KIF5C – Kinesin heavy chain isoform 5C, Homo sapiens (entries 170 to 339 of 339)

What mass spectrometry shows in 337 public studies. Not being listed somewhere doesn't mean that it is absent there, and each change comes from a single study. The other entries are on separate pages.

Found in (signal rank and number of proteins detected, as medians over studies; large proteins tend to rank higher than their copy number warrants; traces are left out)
* adrenal gland — no. 3300 of 6300 (3 studies, 1300 to 4800)
* Flp-In 293 cells — no. 3700 of 7700 (1 study)
* mammary xenograft tumor (Homo sapiens with Mus musculus) — no. 4100 of 8300 (1 study)
* retinal pigment epithelium — no. 3900 of 7100 (1 study)
* HT-1080 cells — no. 4400 of 8500 (2 studies, 3900 to 4800)
* 22Rv1 cells — no. 4000 of 7000 (2 studies)
* LNCaP cells — no. 4500 of 8800 (1 study)
* PC-3 cells — no. 4500 of 9000 (1 study)
* RC-K8 cells — no. 4200 of 7800 (1 study)
* T-REx-293 cells — no. 4100 of 7100 (2 studies, 3000 to 5300)
* LX-2 cells — no. 4200 of 7300 (2 studies, 4000 to 4500)
* germinal vesicle oocytes — no. 3900 of 6000 (1 study)
* ARPE-19 cells — no. 4700 of 8300 (1 study)
* GAMG cells — no. 4300 of 7000 (2 studies, 4200 to 4400)
* 2-cell embryo — no. 4200 of 6100 (1 study)
* KBM-7 cells — no. 4700 of 7500 (1 study)
* melanoma — no. 4700 of 7300 (1 study)
* KYSE-270 cells — no. 5000 of 8300 (1 study)
* Huh7 cells — no. 5600 of 9800 (3 studies, 4700 to 5700)
* LS180 cells — no. 6300 of 11000 (1 study)
* iPSC-derived retinal pigment epithelium — no. 5300 of 7600 (1 study)
* HMC3 cells — no. 5600 of 8200 (1 study)
* A375 cells — no. 5600 of 8100 (3 studies, 3800 to 6200)
* prostate cancer cells — no. 6300 of 9600 (1 study)
* MDA-MB-468 cells — no. 6700 of 11000 (1 study)

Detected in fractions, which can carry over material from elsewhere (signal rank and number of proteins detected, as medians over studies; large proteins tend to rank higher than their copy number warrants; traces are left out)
* iPSC-derived cortical neurons, insoluble fraction — no. 16 of 3200 (1 study)
* seminal plasma, extracellular vesicles — no. 43 of 2200 (1 study)
* fetal cortex cerebroids, insoluble extracellular matrix fraction — no. 83 of 2500 (1 study)
* fetal cortex cerebroids, soluble ECM fraction — no. 97 of 2800 (1 study)
* fetal cortex cerebroids, cellular CHAPS-soluble fraction — no. 150 of 2700 (1 study)
* cerebral cortex, synaptoneurosomes — no. 220 of 5400 (1 study)
* spinal cord, synaptoneurosomes — no. 400 of 5500 (1 study)
* iPSC-derived motor neurons, synaptosomes — no. 340 of 3300 (1 study)
* middle frontal gyrus, membranes — no. 300 of 1700 (1 study)
* cerebral organoids, extracellular vesicles — no. 310 of 1300 (1 study)
* cerebral cortex, insoluble fraction — no. 320 of 1200 (1 study)
* urine, extracellular vesicles — no. 400 of 1700 (1 study)
* SH-SY5Y cells, mitochondria — no. 540 of 3000 (1 study)
* brain, sarkosyl-insoluble fraction — no. 550 of 2500 (1 study)
* angular gyrus, Sarkosyl-soluble fraction — no. 750 of 4000 (1 study)
* cerebral cortex, sarkosyl-insoluble fraction — no. 550 of 1800 (1 study)
* angular gyrus, sarkosyl-insoluble fraction — no. 1200 of 7500 (1 study)
* HBEC34-KT cells, culture medium — no. 1100 of 5000 (1 study)
* white matter, extracellular vesicles — no. 890 of 3500 (1 study)
* NBL-S cells, plasma membrane — no. 1100 of 4800 (1 study)
* cerebral cortex, microvessels — no. 1300 of 6100 (1 study)
* neuroblastoma xenograft, plasma membrane — no. 1200 of 4400 (1 study)
* brain white matter, myelin — no. 1200 of 4600 (1 study)
* HEK293T cells, microsomes — no. 1700 of 6400 (1 study)

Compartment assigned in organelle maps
* nucleus (UniProt gives cytoplasm and cytoskeleton) — U2OS cells
* cytosol, including cytoskeleton — MCF7 cells

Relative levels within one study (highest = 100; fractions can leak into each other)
* MDA-MB-157 cells 100, SUM149PT cells 32, HCC1143 cells 21, MCF7 cells 20, down to T47D cells 12
* cortical neurons 100, neural progenitor cells 28, induced pluripotent stem cells 10
* embryoid bodies 100, induced pluripotent stem cells 66, foreskin fibroblasts 11
* induced pluripotent stem cells 100, HT-29 cells 13, RKO cells 8
* embryoid bodies 100, embryonic stem cells 88, foreskin fibroblasts 41
* embryonic stem cells 100, embryoid bodies 47, foreskin fibroblasts 34
* G-361 cells 100, SH-4 cells 62, RPMI-7951 cells 56, SK-MEL-3 cells 41, down to A375 cells 22
* COR-L24 cells 100, TT cells 62, KYSE-270 cells 13, SU.86.86 cells 2
* HEK293T cells 100, U2OS cells 67, HCT116 cells 42, RPE1 cells 13
* SK-MEL-147 cells 100, MCF7 cells 29, LPS141 cells 28, BLM cells 24
* fractions of neural stem cells: cytosol 100, whole 76, nucleus 38
* fractions of HEK293T cells: whole 100, microsomes 78, REEP5-positive ER membrane vesicles 57
* fractions of HEK293T cells: whole 100, microsomes 82, SEC61b-positive ER membrane vesicles 37

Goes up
* human 22Rv1 prostate cancer cells vs human RWPE-1 benign prostate epithelial cells; 22Rv1 prostate cancer cells vs benign RWPE-1 cells, both in MEM: quantified only in 22Rv1 (n=3)
* human ASC/TERT1 adipose-derived mesenchymal stem cells carrying a control shRNA vector; osteogenic induction for 14 days vs growth medium (day 0), control shRNA cells: 2.6-fold (n=3)
* human cerebral organoids derived from stem cells; day 43 vs day 0 of differentiation: 1.7-fold (n=4)
* human cerebral organoids derived from stem cells; day 70 vs day 0 of differentiation: 2.2-fold (n=4)
* human cerebral organoids derived from stem cells; day 120 vs day 0 of differentiation: 2-fold (n=4)
* cortical neurons differentiated from human induced pluripotent stem cells vs neural progenitor cells differentiated from human induced pluripotent stem cells; neurons vs neural progenitor cells: 3.4-fold (n=6)
* 10-week cortical organoids differentiated from human induced pluripotent stem cells vs human induced pluripotent stem cells (UCLiOO017-A-1 line); cortical organoids (IDMA medium) vs undifferentiated iPSCs: 7.6-fold (n=3)
* 10-week cortical organoids differentiated from human induced pluripotent stem cells vs human induced pluripotent stem cells (UCLiOO017-A-1 line); cortical organoids (BrainPhys medium) vs undifferentiated iPSCs: 5.8-fold (n=3)
* human neural stem cells differentiated in culture for 14 days vs human neural stem cells in culture; 14 days of differentiation (PBS) vs undifferentiated: 3.9-fold (n=3)
* embryoid bodies differentiated from human hi12 iPSCs vs human hi12 induced pluripotent stem cells; embryoid bodies vs iPSCs: 1.5-fold (n=3)
* patient-derived GNS166 glioma stem cells cultured as adherent neural stem cell cultures; 5 µM FRB44 vs untreated: 1.9-fold (n=4)
* patient-derived GNS166 glioma stem cells cultured as adherent neural stem cell cultures; 5 µM FRB56 vs untreated: 1.7-fold (n=4)
* human HEK293 cells; ATP5F1B knockout vs wild type: 1.6-fold (n=3)
* human HEK293T cells; chronic heat stress 39 °C for 4 days vs 37 °C, Hsp90β knockout: 1.5-fold (n=3)
* hepatic progenitor cells (day 9 of differentiation) derived from human embryonic stem cells; HNF4A DNA-binding domain deletion vs wild type, at day 9: quantified only in Day 9 DBD mutant (n=4)
* human hiPSC-derived Ngn2-induced neurons vs human hiPSCs; Ngn2-induced neurons (18 days) vs hiPSCs: 7.6-fold (n=2)
* human iPSC-derived NGN2-induced glutamatergic neurons; differentiation time point 10 vs time point 1: 2.9-fold (n=2)
* H9 human embryonic stem cells differentiating into induced neurons by NGN2 induction; day 2 vs day 0 of neuronal differentiation: 1.6-fold (n=2)
* H9 human embryonic stem cells differentiating into induced neurons by NGN2 induction; day 4 vs day 0 of neuronal differentiation: 1.7-fold (n=2)
* H9 human embryonic stem cells differentiating into induced neurons by NGN2 induction; day 6 vs day 0 of neuronal differentiation: 2.7-fold (n=2)
* H9 human embryonic stem cells differentiating into induced neurons by NGN2 induction; day 8 vs day 0 of neuronal differentiation: 3.1-fold (n=2); this study has 2 more such comparisons
* human iPSC-derived NGN2-induced glial-free excitatory neurons (igNeurons) differentiated from iPSCs; 9 days of differentiation vs undifferentiated iPSCs: 18-fold (n=3)
* human iPSC-derived NGN2-induced glial-free excitatory neurons (igNeurons) differentiated from iPSCs; day 40 neurons vs undifferentiated iPSCs: 12-fold (n=3)
* human iPSC-derived cells carrying doxycycline-inducible NGN2, cultured feeder-free; day 7 of neuronal induction vs undifferentiated iPSCs: 30-fold (n=3)
* human iPSC-derived cells carrying doxycycline-inducible NGN2, cultured feeder-free; day 14 of neuronal induction vs undifferentiated iPSCs: 26-fold (n=3)
* human induced pluripotent stem cells 201B7 vs human dermal fibroblasts HDF1388 in culture; iPSC 201B7 vs parental dermal fibroblasts: 9.6-fold (n=3)
* human KOLF2.1J iPSCs differentiated into neurons in culture; day 3 of neuronal differentiation vs undifferentiated iPSCs: 2.1-fold (n=5)
* human KOLF2.1J iPSCs differentiated into neurons in culture; day 7 of neuronal differentiation vs undifferentiated iPSCs: 7.2-fold (n=5)
* human KOLF2.1J iPSCs differentiated into neurons in culture; day 10 of neuronal differentiation vs undifferentiated iPSCs: 8.7-fold (n=5)
* human KOLF2.1J iPSCs differentiated into neurons in culture; day 14 of neuronal differentiation vs undifferentiated iPSCs: 8.3-fold (n=5); this study has 2 more such comparisons
* human NGN3-inducible iPSC-derived neurons (NGN3m line) differentiated in culture; day 3 vs day 0 of doxycycline-induced NGN3 differentiation: 1.7-fold (n=3)
* human NGN3-inducible iPSC-derived neurons (NGN3m line) differentiated in culture; day 5 vs day 0 of doxycycline-induced NGN3 differentiation: 5.2-fold (n=3)
* human NGN3-inducible iPSC-derived neurons (NGN3m line) differentiated in culture; day 5 vs day 3 of doxycycline-induced NGN3 differentiation: 3-fold (n=3)
* human Ff-I01 iPSCs differentiated into hepatocyte-like cells in 2D culture; day 4 of differentiation vs day 0 iPSCs: 1.5-fold (n=2)
* human K029A melanoma cells; chronic BRAF-inhibitor resistant vs parental, both DMSO-treated: 2.5-fold (n=3)
* human LNCaP prostate cancer cells vs human RWPE-1 benign prostate epithelial cells; LNCaP prostate cancer cells vs benign RWPE-1 cells, both in MEM: quantified only in LNCaP (n=3)
* human LNCaP cells grown in charcoal-stripped serum medium; 10 nM R1881 vs ethanol vehicle: 2.3-fold (n=3)
* human LUHMES cells differentiated towards neurons in culture; day 15 of differentiation vs day 0, wild type: 5.6-fold (n=3)
* early-stage non-small cell lung cancer tumours; large cell neuroendocrine carcinoma vs adenocarcinoma: 6.4-fold (n=10)
* human MCF7 breast cancer cells; long-term estrogen-deprived (LTED) vs parental, both serum-starved and unstimulated: 3.4-fold (n=3)
* human MCF7 breast cancer cells; tamoxifen-resistant (TAMR) vs parental, both serum-starved and unstimulated: 2-fold (n=3)
* human MCF7 breast cancer cells; long-term estrogen-deprived (LTED) cells in their own estrogen-free medium vs parental cells in normal medium: 6.9-fold (n=3)
* human MCF7 breast cancer cells; tamoxifen-resistant (TAMR) cells with 4-hydroxytamoxifen vs parental cells in normal medium: 3.1-fold (n=3)
* human MCF7 breast cancer cells; long-term estrogen deprivation vs parental regular medium: 2.6-fold (n=3)
* human iPSC-derived patterned motor neurons; differentiation time point 10 vs time point 1: 5.3-fold (n=2)
* human NCI-H510 small cell lung cancer cells with doxycycline-inducible ONECUT2; ONECUT2 induction with doxycycline vs uninduced: 1.8-fold (n=4)
* neural progenitor cells differentiated from human induced pluripotent stem cells vs human induced pluripotent stem cells; neural progenitor cells vs pluripotent stem cells: 2.6-fold (n=6)
* 3D neural stem cell spheroids derived from human SBAD2 iPSCs by neural induction vs human SBAD2 induced pluripotent stem cells; day 21 neural stem cells vs day 0 iPSCs: 3.9-fold (n=5)
* human PC3 prostate cancer cells vs human RWPE-1 benign prostate epithelial cells; PC3 prostate cancer cells vs benign RWPE-1 cells, both in MEM: quantified only in PC3 (n=3)
* human ReNcell neural stem cells differentiated into neurons; day 3 vs day 0 of neuronal induction, 2D culture: 1.4-fold (n=2)
* human ReNcell neural stem cells differentiated into neurons; day 8 vs day 0 of neuronal induction, 2D culture: 1.4-fold (n=2)
* human ReNcell neural stem cells differentiated into neurons; day 18 vs day 0 of neuronal induction, 2D culture: 1.6-fold (n=2)
* human ReNcell neural stem cells differentiated into neurons; day 8 vs day 0 of neuronal induction, 3D culture: 1.5-fold (n=2)
* human ReNcell neural stem cells differentiated into neurons; day 18 vs day 0 of neuronal induction, 3D culture: 1.5-fold (n=2)
* human SH-SY5Y neuroblastoma cells; differentiated vs undifferentiated, wild type: 2.4-fold (n=3)
* intact dorsal forebrain-enriched telencephalic organoids grown from human H9 embryonic stem cells; day 60 vs day 40: 1.4-fold (n=3)
* formalin-fixed paraffin-embedded testis biopsies from men with azoospermia; Sertoli cell only syndrome vs obstructive azoospermia with normal spermatogenesis: 3.2-fold (n=9)

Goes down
* human BT-20 breast cancer cells; CD44 siRNA knockdown vs control: 1.4-fold (n=3)
* cerebral organoids (35-40 days in vitro) differentiated from human induced pluripotent stem cells; schizophrenia patient-derived vs healthy control-derived: 1.4-fold (n=8)
* embryoid bodies differentiated from human HS980 embryonic stem cells vs human HS980 embryonic stem cells; embryoid body differentiation vs undifferentiated stem cells: 2.1-fold (n=3)
* microdissected parenchymal regions of pancreas from pancreatic ductal adenocarcinoma patients; neoplastic parenchyma vs histologically healthy acinar parenchyma: 2.1-fold (n=9)
* frontal cortex tissue homogenates from human donors; Alzheimer's disease (Braak 4-6) vs non-demented controls (Braak 0-3): 1.5-fold (n=30)
* frontal cortex tissue homogenates from human donors; cerebral amyloid angiopathy vs non-demented controls (Braak 0-3): 1.6-fold (n=5)
* human FreeStyle 293-F (HEK293) suspension cells; AAV5 triple transfection (72 h) vs mock transfection: 1.6-fold (n=3)
* human Flp-In T-REx HEK293 cells inducibly expressing V5-FLAG-tagged GCase or empty vector; E326K GCase overexpression vs empty vector: 1.5-fold (n=2)
* human Flp-In T-REx HEK293 cells inducibly expressing V5-FLAG-tagged GCase or empty vector; L444P GCase overexpression vs empty vector: 1.4-fold (n=2)
* human HEK293T cells; cysteine-free medium vs complete medium (24 h): 2.7-fold (n=4)
* human HT29 colorectal cancer cells; PHD2 and GSTP1 double knockout vs control: 2.1-fold (n=3)
* induced hepatocytes differentiated from human iPSCs in culture vs human induced pluripotent stem cells; induced hepatocytes vs iPSCs, both control: 1.6-fold (n=5)
* human iPSC-derived cardiomyocytes; day 60 vs day 5 of maturation, wild type: 19-fold (n=3)
* human iPSC-derived cardiomyocytes; day 60 vs day 5 of maturation, cTnC D65A mutant: 52-fold (n=3)
* human induced pluripotent stem cells differentiated into keratinocytes in culture; day 17 of differentiation vs day 0: 2.7-fold (n=5)
* human Ff-I01 iPSCs differentiated into hepatocyte-like cells in 2D culture; day 7 of differentiation vs day 0 iPSCs: 1.5-fold (n=3)
* human Ff-I01 iPSCs differentiated into hepatocyte-like cells in 2D culture; day 9 of differentiation vs day 0 iPSCs: 1.5-fold (n=3)
* human Ff-I01 iPSCs differentiated into hepatocyte-like cells in 2D culture; day 11 of differentiation vs day 0 iPSCs: 2.2-fold (n=3)
* human Ff-I01 iPSCs differentiated into hepatocyte-like cells in 2D culture; day 13 of differentiation vs day 0 iPSCs: 3-fold (n=3); this study has 2 more such comparisons
* human MCF7 breast cancer cells; STARD7 shRNA knockdown vs control shRNA: quantified only in control (n=3)
* pancreatic cells differentiated in vitro from human embryonic stem cell line HUES8; day 59 duct-like organoids vs day 13 pancreatic progenitors: 2.9-fold (n=3)
* human SH-SY5Y neuroblastoma cells; heterozygous USP7 knockout vs wild type, differentiated: 1.6-fold (n=3)

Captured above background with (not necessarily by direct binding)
* Sec61b pull-downs from human HEK293 cells; wild-type Sec61b pull-down vs control pull-down: 8.7-fold (n=2)
* Sec61b pull-downs from human HEK293 cells; wild-type Sec61b pull-down with ER stress-inducing drug vs control pull-down: 7.8-fold (n=2)
* anti-GFP pull-downs from human Hep3B hepatocellular carcinoma cells; NS1 T585E-GFP pull-down vs GFP alone: 2.1-fold (n=4)
* immunoprecipitates from human induced pluripotent stem cells; anti-FUS IP vs anti-Flag control IP, wild-type, RNase-treated lysate: quantified only in WT RNase FUS IP (n=3)

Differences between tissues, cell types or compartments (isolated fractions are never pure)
* extracellular vesicles isolated by density gradient from postmortem brain tissue of individuals with Alzheimer's disease; density fraction 4 (endo-lysosomal-enriched EVs) vs fraction 1 (plasma membrane-enriched EVs): 1.8-fold higher (n=8)
* Homo sapiens CD4+ T cells; nucleus vs cytosol, resting cells: 3.5-fold lower (n=3)
* Homo sapiens CD4+ T cells; membrane/organelle fraction vs cytosol, resting cells: 2.7-fold lower (n=3)
* cortical brain tissue of healthy adult humans; isolated cerebral vessels vs bulk cortical tissue: 8.1-fold lower (n=4)
* microdissected layers of human developing neocortex; cortical plate vs ventricular zone: 2.6-fold higher (n=4, technical repeats)
* formalin-fixed paraffin-embedded mid-gestation human fetal brain tissue (14-16 gestational weeks); dorsal subventricular zone vs cerebral cortex: 2.5-fold higher (n=6)
* Homo sapiens; fibroblasts vs iPSCs: 6-fold lower (n=3)
* Homo sapiens; foreskin fibroblasts vs H9 embryonic stem cells: 2.1-fold lower (n=3)
* Homo sapiens; foreskin fibroblasts vs HS980 embryonic stem cells: 2.9-fold lower (n=3)
* Homo sapiens HEK293F cells; nuclear fraction vs cytoplasmic fraction: 3.2-fold lower (n=4)
* human HEK293T cells expressing cleavable epitope-tagged REEP5; microsomes vs cell lysate: 1.3-fold lower (n=3)
* Homo sapiens; HT-29 cells vs iPSCs: 7.6-fold lower (n=3)
* Homo sapiens; hiPS cells vs HEK293 cells, both carrying inducible KRAB-dCas9: 28-fold higher (n=3)
* Homo sapiens iPSC-derived cortical neurons; neurites vs somata, wild-type ZNF804A: 1.8-fold higher (n=5)
* human neural stem cells; nucleus vs whole cell input: 2-fold lower (n=4)
* human neural stem cells; nucleus vs cytosol: 2.7-fold lower (n=4)
* Homo sapiens; hSYN1::dTomato+ neurons vs SOX2::EGFP+ progenitors at day 40: 2.8-fold higher (n=3)
* Homo sapiens; hSYN1::dTomato+ neurons vs SOX2::EGFP+ progenitors at day 60: 1.9-fold higher (n=3)
* Homo sapiens; hSYN1::dTomato+ neurons vs SOX2::EGFP+ progenitors at day 90: 1.7-fold higher (n=3)
* Homo sapiens; hSYN1::dTomato+ neurons vs SOX2::EGFP+ progenitors at day 120: 1.9-fold higher (n=3)
* Homo sapiens; RKO cells vs iPSCs: 13-fold lower (n=3)

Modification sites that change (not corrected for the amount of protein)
* K803 acetylation (O60282): human HAP1 cells; MS-275 (3 µM, 24 h) vs untreated: 1.3-fold higher (n=3)
* S935 phosphorylation (O60282): human pluripotent stem cells differentiating into cerebral organoids; 8 days vs 0 min of differentiation: 1.6-fold higher (n=4)